# cspE (Cold shock-like protein) in Citrobacter rodentium

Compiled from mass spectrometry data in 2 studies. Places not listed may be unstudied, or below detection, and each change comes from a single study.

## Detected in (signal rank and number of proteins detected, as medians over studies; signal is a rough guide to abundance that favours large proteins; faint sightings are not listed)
colon epithelium (Mus musculus with Citrobacter rodentium)  rank 3100 of 6300 (1 study)

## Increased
wild-type C. rodentium-attached cells (6 dpi) vs uninfected — EpCAM+ colonic epithelial cells sorted from distal colon of C57BL/6 mice — 26-fold (n=3)
CRM12 C. rodentium-attached cells (6 dpi) vs uninfected — EpCAM+ colonic epithelial cells sorted from distal colon of C57BL/6 mice — 8.8-fold (n=3)
C. rodentium-attached vs non-attached cells, wild-type infection at 6 dpi — EpCAM+ colonic epithelial cells sorted from distal colon of C57BL/6 mice — 16-fold (n=3)
C. rodentium-attached vs non-attached cells, CRM12 infection at 6 dpi — EpCAM+ colonic epithelial cells sorted from distal colon of C57BL/6 mice — 5.4-fold (n=3)